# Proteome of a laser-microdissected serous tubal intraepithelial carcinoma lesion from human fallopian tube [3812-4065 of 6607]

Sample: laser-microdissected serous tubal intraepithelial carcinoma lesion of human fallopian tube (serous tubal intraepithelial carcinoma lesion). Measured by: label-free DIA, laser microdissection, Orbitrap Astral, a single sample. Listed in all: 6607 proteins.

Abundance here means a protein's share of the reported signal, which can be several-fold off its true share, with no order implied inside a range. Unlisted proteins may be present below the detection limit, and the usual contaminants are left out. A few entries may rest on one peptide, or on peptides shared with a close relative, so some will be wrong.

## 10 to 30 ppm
ABHD12 – Lysophosphatidylserine lipase ABHD12
ABI2 – Abl interactor 2
ACBD5 – Acyl-CoA-binding domain-containing protein 5
ADGRL2 – Adhesion G protein-coupled receptor L2
ADI1 – Acireductone dioxygenase
ADSS1 – Adenylosuccinate synthetase isozyme 1
AFG2B – ATPase family gene 2 protein homolog B
AFM – Afamin
AFTPH – Aftiphilin
AGAP3 – Arf-GAP with GTPase, ANK repeat and PH domain-containing protein 3
AKAP12 – A-kinase anchor protein 12
AKAP8L – A-kinase anchor protein 8-like
ALPG – Alkaline phosphatase, germ cell type
AMPH – Amphiphysin
ANAPC1 – Anaphase-promoting complex subunit 1
ANAPC2 – Anaphase-promoting complex subunit 2
ANKRD44 – Serine/threonine-protein phosphatase 6 regulatory ankyrin repeat subunit B
ANXA8L1 – Annexin A8-like protein 1
ARHGAP35 – Rho GTPase-activating protein 35
ARHGEF11 – Rho guanine nucleotide exchange factor 11
ARVCF – Splicing regulator ARVCF
ATL1 – Atlastin-1
ATP6V1C1 – V-type proton ATPase subunit C 1
BMP2K – BMP-2-inducible protein kinase
BNIP3L/BNIP3 – BCL2/adenovirus E1B 19 kDa protein-interacting protein 3-like
BSPRY – B box and SPRY domain-containing protein
C9 – Complement component C9
CA1 – Carbonic anhydrase 1
CA5B – Carbonic anhydrase 5B, mitochondrial
CARD19 – Caspase recruitment domain-containing protein 19
CARMIL2 – Capping protein, Arp2/3 and myosin-I linker protein 2
CASP6 – Caspase-6
CDC42BPG – Serine/threonine-protein kinase MRCK gamma
CDCP1 – CUB domain-containing protein 1
CENPC – Centromere protein C
CEP170 – Centrosomal protein of 170 kDa
CEP43 – Centrosomal protein 43
CES1 – Liver carboxylesterase 1
CFAP298 – Cilia- and flagella-associated protein 298
CHL1 – Neural cell adhesion molecule L1-like protein
CHRAC1 – Chromatin accessibility complex protein 1
CIAO2A – Cytosolic iron-sulfur assembly component 2A
CIAO3 – Cytosolic iron-sulfur assembly component 3
CLIP4 – CAP-Gly domain-containing linker protein 4
CNPY3 – Protein canopy homolog 3
COG5 – Conserved oligomeric Golgi complex subunit 5
COL12A1 – Collagen alpha-1(XII) chain
COL21A1 – Collagen alpha-1(XXI) chain
COL4A1 – Collagen alpha-1(IV) chain
COMMD5 – COMM domain-containing protein 5
CRBN – Protein cereblon
CRMP1 – Dihydropyrimidinase-related protein 1
CRYAB – Alpha-crystallin B chain
DCAF7 – DDB1- and CUL4-associated factor 7
DCTD – Deoxycytidylate deaminase
DHODH – Dihydroorotate dehydrogenase (quinone), mitochondrial
DHRS4 – Dehydrogenase/reductase SDR family member 4
DHX40 – Probable ATP-dependent RNA helicase DHX40
DIP2A – Disco-interacting protein 2 homolog A
DLG3 – Disks large homolog 3
DPH2 – 2-(3-amino-3-carboxypropyl)histidine synthase subunit 2
DTNB – Dystrobrevin beta
EHD3 – EH domain-containing protein 3
ELK1 – ETS domain-containing protein Elk-1
ELOA – Elongin-A
EMC3 – ER membrane protein complex subunit 3
ENSA – Alpha-endosulfine
EPHB4 – Ephrin type-B receptor 4
ESRP2 – Epithelial splicing regulatory protein 2
EVPL – Envoplakin
EXOC6B – Exocyst complex component 6B
EXOSC1 – Exosome complex component CSL4
FAM177A1 – Protein FAM177A1
FAM32A – Protein FAM32A
FBXL18 – F-box/LRR-repeat protein 18
FBXL8 – F-box/LRR-repeat protein 8
FNTB – Protein farnesyltransferase subunit beta
FOSL2 – Fos-related antigen 2
FXR2 – RNA-binding protein FXR2
GALNT6 – Polypeptide N-acetylgalactosaminyltransferase 6
GLUL – Glutamine synthetase
GMIP – GEM-interacting protein
GNL2 – Nucleolar GTP-binding protein 2
GOLM1 – Golgi membrane protein 1
GOLM2 – Protein GOLM2
GOPC – Golgi-associated PDZ and coiled-coil motif-containing protein
GPATCH1 – G patch domain-containing protein 1
GPS2 – G protein pathway suppressor 2
GRIPAP1 – GRIP1-associated protein 1
GTPBP10 – GTP-binding protein 10
GTPBP3 – 5-taurinomethyluridine-[tRNA] synthase subunit GTPB3, mitochondrial
HAGH – Hydroxyacylglutathione hydrolase, mitochondrial
HDDC2 – 5'-deoxynucleotidase HDDC2
HELZ2 – 3'-5' exoribonuclease HELZ2
HOOK3 – Protein Hook homolog 3
HOXB4 – Homeobox protein Hox-B4
ICA1 – Islet cell autoantigen 1
IFIT2 – Interferon-induced protein with tetratricopeptide repeats 2
IFIT5 – Interferon-induced protein with tetratricopeptide repeats 5
IFT172 – Intraflagellar transport protein 172 homolog
IFT22 – Intraflagellar transport protein 22 homolog
IFT52 – Intraflagellar transport protein 52 homolog
IFT56 – Intraflagellar transport protein 56
IGHMBP2 – DNA-binding protein SMUBP-2
IL18 – Interleukin-18
INO80 – Chromatin-remodeling ATPase INO80
ITPA – Inosine triphosphate pyrophosphatase
KAT5 – Histone acetyltransferase KAT5
KBTBD2 – Kelch repeat and BTB domain-containing protein 2
KMT2A – Histone-lysine N-methyltransferase 2A
KRTCAP2 – Dolichyl-diphosphooligosaccharide--protein glycosyltransferase subunit KCP2
L1CAM – Neural cell adhesion molecule L1
LAMA3 – Laminin subunit alpha-3
LGALS9 – Galectin-9
LIG4 – DNA ligase 4
LPGAT1 – Acyl-CoA:lysophosphatidylglycerol acyltransferase 1
LRATD2 – Protein LRATD2
LRCH1 – Leucine-rich repeat and calponin homology domain-containing protein 1
LRCH4 – Leucine-rich repeat and calponin homology domain-containing protein 4
LRRFIP2 – Leucine-rich repeat flightless-interacting protein 2
MAP2K4 – Dual specificity mitogen-activated protein kinase kinase 4
MBD3 – Methyl-CpG-binding domain protein 3
MCU – Calcium uniporter protein, mitochondrial
MED14 – Mediator of RNA polymerase II transcription subunit 14
MED17 – Mediator of RNA polymerase II transcription subunit 17
METAP1 – Methionine aminopeptidase 1
METAP2 – Methionine aminopeptidase 2
MIER1 – Mesoderm induction early response protein 1
MLLT1 – Protein ENL
MMAA – Methylmalonic aciduria type A protein, mitochondrial
MRPL47 – Large ribosomal subunit protein uL29m
MRPL48 – Large ribosomal subunit protein mL48
MRPL9 – Large ribosomal subunit protein bL9m
MRPS22 – Small ribosomal subunit protein mS22
MSH3 – DNA mismatch repair protein Msh3
MTFMT – Methionyl-tRNA formyltransferase, mitochondrial
MYCBP – c-Myc-binding protein
NAPRT – Nicotinate phosphoribosyltransferase
NDUFB2 – NADH dehydrogenase [ubiquinone] 1 beta subcomplex subunit 2, mitochondrial
NF1 – Neurofibromin
NFYB – Nuclear transcription factor Y subunit beta
NGDN – Neuroguidin
NLRX1 – NLR family member X1
NOL7 – U3 small nucleolar RNA-associated protein NOL7
NUDT4B – Diphosphoinositol polyphosphate phosphohydrolase NUDT4B
NUFIP2 – FMR1-interacting protein NUFIP2
PDCL – Phosducin-like protein
PDHX – Pyruvate dehydrogenase protein X component, mitochondrial
PDLIM4 – PDZ and LIM domain protein 4
PELO – Protein pelota homolog
PEX6 – Peroxisomal ATPase PEX6
PHACTR4 – Phosphatase and actin regulator 4
PHF20L1 – PHD finger protein 20-like protein 1
PHYKPL – 5-phosphohydroxy-L-lysine phospho-lyase
PIGO – GPI ethanolamine phosphate transferase 3, catalytic subunit
PITPNM1 – Membrane-associated phosphatidylinositol transfer protein 1
PLBD2 – Putative phospholipase B-like 2
PNISR – Arginine/serine-rich protein PNISR
POFUT1 – GDP-fucose protein O-fucosyltransferase 1
POLR3F – DNA-directed RNA polymerase III subunit RPC6
POMP – Proteasome maturation protein
PPCS – Phosphopantothenate--cysteine ligase
PPP4R1 – Serine/threonine-protein phosphatase 4 regulatory subunit 1
PRR14 – Proline-rich protein 14
PTDSS2 – Phosphatidylserine synthase 2
PTGR3 – Prostaglandin reductase 3
PTK2B – Protein-tyrosine kinase 2-beta
PYCR3 – Pyrroline-5-carboxylate reductase 3
RAB29 – Ras-related protein Rab-7L1
RAB9A – Ras-related protein Rab-9A
RABL2A/RABL2B – Rab-like protein 2A
RAMAC – RNA guanine-N7 methyltransferase activating subunit
RBM19 – Probable RNA-binding protein 19
RBM26 – RNA-binding protein 26
RBM38 – RNA-binding protein 38
RBM6 – RNA-binding protein 6
REL – Proto-oncogene c-Rel
RIPK1 – Receptor-interacting serine/threonine-protein kinase 1
RNF220 – E3 ubiquitin-protein ligase RNF220
RPA2 – Replication protein A 32 kDa subunit
RPS6KA5 – Ribosomal protein S6 kinase alpha-5
RSF1 – Remodeling and spacing factor 1
RTKN – Rhotekin
RTN4IP1 – NAD(P)H oxidoreductase RTN4IP1, mitochondrial
SARM1 – NAD(+) hydrolase SARM1
SBF2 – Myotubularin-related protein 13
SEC62 – Translocation protein SEC62
SERPINF2 – Alpha-2-antiplasmin
SETDB1 – Histone-lysine N-methyltransferase SETDB1
SGF29 – SAGA-associated factor 29
SHARPIN – Sharpin
SKAP2 – Src kinase-associated phosphoprotein 2
SLC16A1 – Monocarboxylate transporter 1
SLC25A46 – Mitochondrial outer membrane protein SLC25A46
SLC2A1 – Solute carrier family 2, facilitated glucose transporter member 1
SLMAP – Sarcolemmal membrane-associated protein
SMAD4 – Mothers against decapentaplegic homolog 4
SMG5 – Nonsense-mediated mRNA decay factor SMG5
SNX18 – Sorting nexin-18
SP1 – Transcription factor Sp1
SPAG7 – Sperm-associated antigen 7
SPAG9 – C-Jun-amino-terminal kinase-interacting protein 4
SPAST – Spastin
SPATS2L – SPATS2-like protein
SPTLC2 – Serine palmitoyltransferase 2
STAP2 – Signal-transducing adaptor protein 2
STK26 – Serine/threonine-protein kinase 26
STK33 – Serine/threonine-protein kinase 33
STRN4 – Striatin-4
SURF1 – Surfeit locus protein 1
SZRD1 – SUZ RNA-binding domain-containing
TAB1 – TGF-beta-activated kinase 1 and MAP3K7-binding protein 1
TACC1 – Transforming acidic coiled-coil-containing protein 1
TAF5 – Transcription initiation factor TFIID subunit 5
TAF6 – Transcription initiation factor TFIID subunit 6
TAOK3 – Serine/threonine-protein kinase TAO3
TBC1D23 – TBC1 domain family member 23
TBK1 – Serine/threonine-protein kinase TBK1
TCIRG1 – V-type proton ATPase 116 kDa subunit a 3
TEX264 – Testis-expressed protein 264
TGFBI – Transforming growth factor-beta-induced protein ig-h3
THTPA – Thiamine-triphosphatase
TIMMDC1 – Complex I assembly factor TIMMDC1, mitochondrial
TMEM126A – Transmembrane protein 126A
TMEM209 – Transmembrane protein 209
TNFAIP2 – Tumor necrosis factor alpha-induced protein 2
TOM1 – Target of Myb1 membrane trafficking protein
TOR1B – Torsin-1B
TRA2B – Transformer-2 protein homolog beta
TRAF2 – TNF receptor-associated factor 2
TRAPPC5 – Trafficking protein particle complex subunit 5
TRIM47 – E3 ubiquitin-protein ligase TRIM47
TRIOBP – TRIO and F-actin-binding protein
TTN – Titin
TUBGCP3 – Gamma-tubulin complex component 3
UBE2D1 – Ubiquitin-conjugating enzyme E2 D1
UBE2L6 – Ubiquitin/ISG15-conjugating enzyme E2 L6
UBR2 – E3 ubiquitin-protein ligase UBR2
UBTD1 – Ubiquitin domain-containing protein 1
URI1 – Unconventional prefoldin RPB5 interactor 1
USP11 – Ubiquitin carboxyl-terminal hydrolase 11
USP15 – Ubiquitin carboxyl-terminal hydrolase 15
UTP15 – U3 small nucleolar RNA-associated protein 15 homolog
VPS37A – Vacuolar protein sorting-associated protein 37A
VPS53 – Vacuolar protein sorting-associated protein 53 homolog
WASHC2C – WASH complex subunit 2C
WBP4 – WW domain-binding protein 4
WDR35 – WD repeat-containing protein 35
WDR44 – WD repeat-containing protein 44
XRN1 – 5'-3' exoribonuclease 1
ZBED1 – E3 SUMO-protein ligase ZBED1
ZCCHC17 – Zinc finger CCHC domain-containing protein 17
ZDHHC5 – Palmitoyltransferase ZDHHC5
ZNF830 – Zinc finger protein 830